Igsf9b Protein turtle homolog B in Mus musculus

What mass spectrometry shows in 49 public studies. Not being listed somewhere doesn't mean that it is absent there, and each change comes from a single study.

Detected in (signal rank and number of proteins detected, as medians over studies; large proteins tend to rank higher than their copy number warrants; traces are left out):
thalamus — #3100 of 8800 (1 study)
cerebral cortex — #3100 of 6800 (6 studies, 1800 to 3900)
prefrontal cortex — #3100 of 6200 (3 studies, 2500 to 3300)
cerebellum — #3400 of 6600 (5 studies, 2200 to 3900)
hippocampus — #3600 of 7000 (8 studies, middle half 3300 to 3800)
striatum — #3700 of 7200 (4 studies, 2000 to 5000)
primary neurons — #4500 of 9200 (1 study)
brain — #3900 of 6800 (14 studies, middle half 2700 to 4300)
hypothalamus — #3900 of 6700 (4 studies, 3600 to 4600)
nucleus accumbens — #3600 of 5400 (1 study)
hippocampal neurons — #4700 of 8000 (1 study)
cortical neurons — #5000 of 8600 (1 study)
retina — #5300 of 7700 (1 study)
liver — #7000 of 11000 (1 study)

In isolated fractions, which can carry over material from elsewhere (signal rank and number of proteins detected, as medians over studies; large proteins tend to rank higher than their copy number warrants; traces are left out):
cerebral cortex, synaptoneurosomes — #2400 of 8600 (1 study)

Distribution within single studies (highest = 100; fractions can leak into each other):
brain 100, liver 38, kidney 29
frontal cortex 100, striatum 75, tectum 75, cerebellum 67, down to septum 28

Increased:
4 weeks vs 1 week of age — brain of C57BL/6J mice — 1.8× (n=9)

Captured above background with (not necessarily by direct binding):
photosensitizer compound 2 vs control compound — cerebellum homogenates of 5-week-old mice — quantified only in photosensitizer (n=3)
light irradiation (100 mA) vs no light — biotin-labeled proteins enriched from mouse cerebellum after in vivo photo-proximity labeling with GRID2 nanobody Nb381-DBF and labeling reagent 3 (Hyd-PEG4-dBt) — 2.5× (n=2)
anti-IgLON5 antibody-induced IgLON5 cluster proximity labeling vs control IgG labeling — primary hippocampal neurons from wild-type neonatal mice cultured to DIV12, biotinylated by antibody-guided proximity labeling — 2.6× (n=4)

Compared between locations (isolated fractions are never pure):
cerebellum vs hippocampus, males — Mus musculus synaptic membranes — 2.2× lower (n=4)
cerebellum vs frontal cortex — Mus musculus — 1.5× lower (n=8)
kidney vs brain — Mus musculus — 3.5× lower (n=2)
liver vs brain — Mus musculus — 2.7× lower (n=2)

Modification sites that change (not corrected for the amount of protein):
S1258 phosphorylation (E9PZ19): high KCl (56 mM, 5 min) vs low KCl (5.6 mM, 5 min) — cultured hippocampal neurons from mouse embryos (DIV21) — 1.8× higher (n=4)